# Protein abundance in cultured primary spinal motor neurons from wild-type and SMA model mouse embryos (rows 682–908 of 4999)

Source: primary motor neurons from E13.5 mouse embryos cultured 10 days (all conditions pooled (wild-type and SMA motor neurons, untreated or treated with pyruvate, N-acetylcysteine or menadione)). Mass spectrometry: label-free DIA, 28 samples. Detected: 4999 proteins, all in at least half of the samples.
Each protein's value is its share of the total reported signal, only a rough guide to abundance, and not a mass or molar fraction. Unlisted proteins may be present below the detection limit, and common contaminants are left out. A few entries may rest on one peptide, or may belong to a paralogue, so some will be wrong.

682. Ube2l3 – Ubiquitin-conjugating enzyme E2 L3 | 0.026%
683. Mtpn – Myotrophin | 0.026%
684. Cirbp – Cold-inducible RNA-binding protein | 0.026%
685. Farsb – Phenylalanine--tRNA ligase beta subunit | 0.026%
686. Cpe – Carboxypeptidase E | 0.026%
687. Gphn – Gephyrin | 0.026%
688. Pafah1b2 – Platelet-activating factor acetylhydrolase IB subunit alpha2 | 0.026%
689. Gpd1l – Glycerol-3-phosphate dehydrogenase 1-like protein | 0.026%
690. Psmb4 – Proteasome subunit beta type-4 | 0.025%
691. Sv2a – Synaptic vesicle glycoprotein 2A | 0.025%
692. Hexb – Beta-hexosaminidase subunit beta | 0.025%
693. Nedd8 – Ubiquitin-like protein NEDD8 | 0.025%
694. Napa – Alpha-soluble NSF attachment protein | 0.025%
695. Tbcb – Tubulin-folding cofactor B | 0.025%
696. Hadhb – Trifunctional enzyme subunit beta, mitochondrial | 0.025%
697. Skic8 – Superkiller complex protein 8 | 0.025%
698. Prps1 – Ribose-phosphate pyrophosphokinase 1 | 0.025%
699. Ndufa8 – NADH dehydrogenase [ubiquinone] 1 alpha subcomplex subunit 8 | 0.025%
700. Glrx – Glutaredoxin-1 | 0.025%
701. Rpl36a – Large ribosomal subunit protein eL42 | 0.025%
702. Rpl35a – Large ribosomal subunit protein eL33 | 0.025%
703. Asl – Argininosuccinate lyase | 0.025%
704. Kif2a – Kinesin-like protein KIF2A | 0.025%
705. Park7 – Parkinson disease protein 7 homolog | 0.025%
706. L1cam – Neural cell adhesion molecule L1 | 0.025%
707. Itpa – Inosine triphosphate pyrophosphatase | 0.025%
708. Aars1 – Alanine--tRNA ligase, cytoplasmic | 0.025%
709. Ewsr1 – RNA-binding protein EWS | 0.025%
710. Paics – Bifunctional phosphoribosylaminoimidazole carboxylase/phosphoribosylaminoimidazole succinocarboxamide synthetase | 0.025%
711. Cyfip2 – Cytoplasmic FMR1-interacting protein 2 | 0.025%
712. Psmb3 – Proteasome subunit beta type-3 | 0.025%
713. Psmb7 – Proteasome subunit beta type-7 | 0.025%
714. Tsn – Translin | 0.025%
715. Eif3b – Eukaryotic translation initiation factor 3 subunit B | 0.024%
716. Ezr – Ezrin | 0.024%
717. Rars1 – Arginine--tRNA ligase, cytoplasmic | 0.024%
718. Maoa – Amine oxidase [flavin-containing] A | 0.024%
719. Kif5b – Kinesin-1 heavy chain | 0.024%
720. Pgm1 – Phosphoglucomutase-1 | 0.024%
721. Ckap4 – Cytoskeleton-associated protein 4 | 0.024%
722. Rpl37a – Large ribosomal subunit protein eL43 | 0.024%
723. Akr1a1 – Aldo-keto reductase family 1 member A1 | 0.024%
724. Cstb – Cystatin-B | 0.024%
725. Slc25a1 – Tricarboxylate transport protein, mitochondrial | 0.024%
726. Ndufa7 – NADH dehydrogenase [ubiquinone] 1 alpha subcomplex subunit 7 | 0.024%
727. Slc17a6 – Vesicular glutamate transporter 2 | 0.024%
728. Snx3 – Sorting nexin-3 | 0.024%
729. Psmd11 – 26S proteasome non-ATPase regulatory subunit 11 | 0.024%
730. Ndufaf5 – Arginine-hydroxylase NDUFAF5, mitochondrial | 0.024%
731. Gfap – Glial fibrillary acidic protein | 0.024%
732. Tmed10 – Transmembrane emp24 domain-containing protein 10 | 0.024%
733. Dlat – Dihydrolipoyllysine-residue acetyltransferase component of pyruvate dehydrogenase complex, mitochondrial | 0.024%
734. Erc1 – ELKS/Rab6-interacting/CAST family member 1 | 0.024%
735. Arl8b – ADP-ribosylation factor-like protein 8B | 0.024%
736. Rps24 – Small ribosomal subunit protein eS24 | 0.024%
737. Snrpd3 – Small nuclear ribonucleoprotein Sm D3 | 0.024%
738. Eif3c – Eukaryotic translation initiation factor 3 subunit C | 0.024%
739. Apex1 – DNA repair nuclease/redox regulator APEX1 | 0.024%
740. Ndufa13 – NADH dehydrogenase [ubiquinone] 1 alpha subcomplex subunit 13 | 0.024%
741. Hmgb2 – High mobility group protein B2 | 0.024%
742. Tagln2 – Transgelin-2 | 0.023%
743. Snu13 – NHP2-like protein 1 | 0.023%
744. Phpt1 – 14 kDa phosphohistidine phosphatase | 0.023%
745. Tpp2 – Tripeptidyl-peptidase 2 | 0.023%
746. Atp6v1c1 – V-type proton ATPase subunit C 1 | 0.023%
747. Hadh – Hydroxyacyl-coenzyme A dehydrogenase, mitochondrial | 0.023%
748. Sar1a – Small COPII coat GTPase SAR1A | 0.023%
749. Txnl1 – Thioredoxin-like protein 1 | 0.023%
750. S100a10 – Protein S100-A10 | 0.023%
751. Psmd13 – 26S proteasome non-ATPase regulatory subunit 13 | 0.023%
752. Bdh1 – D-beta-hydroxybutyrate dehydrogenase, mitochondrial | 0.023%
753. Acadm – Medium-chain specific acyl-CoA dehydrogenase, mitochondrial | 0.023%
754. Supv3l1 – ATP-dependent RNA helicase SUPV3L1, mitochondrial | 0.023%
755. Ehd3 – EH domain-containing protein 3 | 0.023%
756. Hsd17b4 – Peroxisomal multifunctional enzyme type 2 | 0.023%
757. Hyou1 – Hypoxia up-regulated protein 1 | 0.023%
758. Cndp2 – Cytosolic non-specific dipeptidase | 0.023%
759. Cox7c – Cytochrome c oxidase subunit 7C, mitochondrial | 0.023%
760. Ssr1 – Translocon-associated protein subunit alpha | 0.023%
761. Hars1 – Histidine--tRNA ligase, cytoplasmic | 0.023%
762. Tmed9 – Transmembrane emp24 domain-containing protein 9 | 0.023%
763. Slc12a5 – Solute carrier family 12 member 5 | 0.023%
764. Ahcy – Adenosylhomocysteinase | 0.023%
765. Stx7 – Syntaxin-7 | 0.023%
766. Caprin1 – Caprin-1 | 0.023%
767. Clic1 – Chloride intracellular channel protein 1 | 0.023%
768. Gng3 – Guanine nucleotide-binding protein G(I)/G(S)/G(O) subunit gamma-3 | 0.023%
769. Slc32a1 – Vesicular inhibitory amino acid transporter | 0.023%
770. Ddah2 – Putative hydrolase DDAH2 | 0.023%
771. Ap2s1 – AP-2 complex subunit sigma | 0.023%
772. Gsto1 – Glutathione S-transferase omega-1 | 0.022%
773. Tfrc – Transferrin receptor protein 1 | 0.022%
774. Idh2 – Isocitrate dehydrogenase [NADP], mitochondrial | 0.022%
775. Prpf19 – Pre-mRNA-processing factor 19 | 0.022%
776. Vamp2 – Vesicle-associated membrane protein 2 | 0.022%
777. Sri – Sorcin | 0.022%
778. Prmt1 – Protein arginine N-methyltransferase 1 | 0.022%
779. Ndrg4 – Protein NDRG4 | 0.022%
780. Lin7a – Protein lin-7 homolog A | 0.022%
781. Rps26 – Small ribosomal subunit protein eS26 | 0.022%
782. Psmd9 – 26S proteasome non-ATPase regulatory subunit 9 | 0.022%
783. Ndufs2 – NADH dehydrogenase [ubiquinone] iron-sulfur protein 2, mitochondrial | 0.022%
784. Psmd14 – 26S proteasome non-ATPase regulatory subunit 14 | 0.022%
785. Gaa – Lysosomal alpha-glucosidase | 0.022%
786. Eif2s3x – Eukaryotic translation initiation factor 2 subunit 3, X-linked | 0.022%
787. Sec23a – Protein transport protein Sec23A | 0.022%
788. Map1lc3b – Microtubule-associated protein 1 light chain 3 beta | 0.022%
789. Cnrip1 – CB1 cannabinoid receptor-interacting protein 1 | 0.022%
790. Eloc – Elongin-C | 0.022%
791. Arhgap1 – Rho GTPase-activating protein 1 | 0.022%
792. Eif4a3 – Eukaryotic initiation factor 4A-III | 0.022%
793. Tomm70 – Mitochondrial import receptor subunit TOM70 | 0.022%
794. Caskin1 – Caskin-1 | 0.022%
795. Ap1m1 – AP-1 complex subunit mu-1 | 0.022%
796. Nipsnap1 – Protein NipSnap homolog 1 | 0.022%
797. Syn2 – Synapsin-2 | 0.022%
798. Iars1 – Isoleucine--tRNA ligase, cytoplasmic | 0.022%
799. Cox7a2 – Cytochrome c oxidase subunit 7A2, mitochondrial | 0.022%
800. Asns – Asparagine synthetase [glutamine-hydrolyzing] | 0.022%
801. Bin1 – Myc box-dependent-interacting protein 1 | 0.022%
802. Rpl28 – Large ribosomal subunit protein eL28 | 0.022%
803. Ivd – Isovaleryl-CoA dehydrogenase, mitochondrial | 0.022%
804. Ndufb5 – NADH dehydrogenase [ubiquinone] 1 beta subcomplex subunit 5, mitochondrial | 0.022%
805. Cse1l – Exportin-2 | 0.022%
806. Mtch1 – Mitochondrial carrier homolog 1 | 0.022%
807. Ehd1 – EH domain-containing protein 1 | 0.022%
808. Psmd12 – 26S proteasome non-ATPase regulatory subunit 12 | 0.022%
809. Timm9 – Mitochondrial import inner membrane translocase subunit Tim9 | 0.021%
810. Crabp1 – Cellular retinoic acid-binding protein 1 | 0.021%
811. Sfxn1 – Sideroflexin-1 | 0.021%
812. Sh3glb1 – Endophilin-B1 | 0.021%
813. Mapre2 – Microtubule-associated protein RP/EB family member 2 | 0.021%
814. Slc25a18 – Mitochondrial glutamate carrier 2 | 0.021%
815. Ap3d1 – AP-3 complex subunit delta-1 | 0.021%
816. Fkbp3 – Peptidyl-prolyl cis-trans isomerase FKBP3 | 0.021%
817. Pi4ka – Phosphatidylinositol 4-kinase alpha | 0.021%
818. Septin2 – Septin-2 | 0.021%
819. Rab18 – Ras-related protein Rab-18 | 0.021%
820. Ak2 – Adenylate kinase 2, mitochondrial | 0.021%
821. Pfkl – ATP-dependent 6-phosphofructokinase, liver type | 0.021%
822. Ndufb4 – NADH dehydrogenase [ubiquinone] 1 beta subcomplex subunit 4 | 0.021%
823. Ank2 – Ankyrin-2 | 0.021%
824. Lamp2 – Lysosome-associated membrane glycoprotein 2 | 0.021%
825. Sh3bgrl – Adapter Sh3bgrl | 0.021%
826. Serbp1 – SERPINE1 mRNA-binding protein 1 | 0.021%
827. Ide – Insulin-degrading enzyme | 0.021%
828. Cyrib – CYFIP-related Rac1 interactor B | 0.021%
829. Cadps – Calcium-dependent secretion activator 1 | 0.021%
830. Cops4 – COP9 signalosome complex subunit 4 | 0.021%
831. Eef1d – Elongation factor 1-delta | 0.021%
832. Mrpl12 – Large ribosomal subunit protein bL12m | 0.021%
833. Purg – Purine-rich element-binding protein gamma | 0.021%
834. U2af2 – Splicing factor U2AF 65 kDa subunit | 0.021%
835. Nutf2 – Nuclear transport factor 2 | 0.021%
836. Atp1b3 – Sodium/potassium-transporting ATPase subunit beta-3 | 0.021%
837. Hsd17b12 – Very-long-chain 3-oxoacyl-CoA reductase | 0.021%
838. Grb2 – Growth factor receptor-bound protein 2 | 0.021%
839. Srp9 – Signal recognition particle 9 kDa protein | 0.021%
840. Tecr – Very-long-chain enoyl-CoA reductase | 0.021%
841. Stx12 – Syntaxin-12 | 0.021%
842. Ahsa1 – Activator of 90 kDa heat shock protein ATPase homolog 1 | 0.021%
843. Ctnna2 – Catenin alpha-2 | 0.021%
844. Oga – Protein O-GlcNAcase | 0.02%
845. H1-2 – Histone H1.2 | 0.02%
846. Prkar2a – cAMP-dependent protein kinase type II-alpha regulatory subunit | 0.02%
847. Pfdn6 – Prefoldin subunit 6 | 0.02%
848. Dpy30 – Protein dpy-30 homolog | 0.02%
849. Pgap1 – GPI inositol-deacylase | 0.02%
850. Ndufv2 – NADH dehydrogenase [ubiquinone] flavoprotein 2, mitochondrial | 0.02%
851. Copb1 – Coatomer subunit beta | 0.02%
852. Gns – N-acetylglucosamine-6-sulfatase | 0.02%
853. Emc1 – ER membrane protein complex subunit 1 | 0.02%
854. Eif2s2 – Eukaryotic translation initiation factor 2 subunit 2 | 0.02%
855. Ctbp1 – C-terminal-binding protein 1 | 0.02%
856. Sarnp – SAP domain-containing ribonucleoprotein | 0.02%
857. Pfdn1 – Prefoldin subunit 1 | 0.02%
858. Uso1 – General vesicular transport factor p115 | 0.02%
859. Ahcyl1 – S-adenosylhomocysteine hydrolase-like protein 1 | 0.02%
860. Ilf3 – Interleukin enhancer-binding factor 3 | 0.02%
861. Pak1 – Serine/threonine-protein kinase PAK 1 | 0.02%
862. Rtcb – RNA-splicing ligase RtcB homolog | 0.02%
863. Api5 – Apoptosis inhibitor 5 | 0.02%
864. Mapre3 – Microtubule-associated protein RP/EB family member 3 | 0.02%
865. Psmc5 – 26S proteasome regulatory subunit 8 | 0.02%
866. Arl6ip1 – ADP-ribosylation factor-like protein 6-interacting protein 1 | 0.02%
867. Flnc – Filamin-C | 0.02%
868. Ruvbl1 – RuvB-like 1 | 0.02%
869. Gdpd1 – Lysophospholipase D GDPD1 | 0.02%
870. Twf1 – Twinfilin-1 | 0.02%
871. Strap – Serine-threonine kinase receptor-associated protein | 0.02%
872. Myo5a – Unconventional myosin-Va | 0.02%
873. Sars1 – Serine--tRNA ligase, cytoplasmic | 0.02%
874. Akap12 – A-kinase anchor protein 12 | 0.02%
875. Uqcrq – Cytochrome b-c1 complex subunit 8 | 0.02%
876. Pdcd6 – Programmed cell death protein 6 | 0.02%
877. Mesd – LRP chaperone MESD | 0.02%
878. Plcb1 – 1-phosphatidylinositol 4,5-bisphosphate phosphodiesterase beta-1 | 0.02%
879. Sf3b3 – Splicing factor 3B subunit 3 | 0.02%
880. Ppm1e – Protein phosphatase 1E | 0.02%
881. Nherf1 – Na(+)/H(+) exchange regulatory cofactor NHE-RF1 | 0.02%
882. Ralb – Ras-related protein Ral-B | 0.02%
883. Acta2 – Actin, aortic smooth muscle | 0.02%, found in 25 of 28
884. Hsd17b10 – 3-hydroxyacyl-CoA dehydrogenase type-2 | 0.02%
885. Alcam – CD166 antigen | 0.019%
886. Erlin2 – Erlin-2 | 0.019%
887. Tbc1d1 – TBC1 domain family member 1 | 0.019%, found in 25 of 28
888. Scamp1 – Secretory carrier-associated membrane protein 1 | 0.019%
889. Uggt1 – UDP-glucose:glycoprotein glucosyltransferase 1 | 0.019%
890. Snrpe – Small nuclear ribonucleoprotein E | 0.019%, found in 25 of 28
891. Pdap1 – 28 kDa heat- and acid-stable phosphoprotein | 0.019%
892. Ruvbl2 – RuvB-like 2 | 0.019%
893. Klc2 – Kinesin light chain 2 | 0.019%
894. Ap3b2 – AP-3 complex subunit beta-2 | 0.019%
895. Eprs1 – Bifunctional glutamate/proline--tRNA ligase | 0.019%
896. Tspan6 – Tetraspanin-6 | 0.019%
897. Get3 – ATPase GET3 | 0.019%
898. Pdxk – Pyridoxal kinase | 0.019%
899. Banf1 – Barrier-to-autointegration factor | 0.019%
900. Vwa5a – von Willebrand factor A domain-containing protein 5A | 0.019%
901. Dnaja2 – DnaJ homolog subfamily A member 2 | 0.019%
902. Coa3 – Cytochrome c oxidase assembly factor 3 homolog, mitochondrial | 0.019%
903. Snrpd2 – Small nuclear ribonucleoprotein Sm D2 | 0.019%
904. Sf3b1 – Splicing factor 3B subunit 1 | 0.019%
905. Nrdc – Nardilysin | 0.019%
906. Ybx1 – Y-box-binding protein 1 | 0.019%
907. Nckap1 – Nck-associated protein 1 | 0.019%
908. Arf4 – ADP-ribosylation factor 4 | 0.019%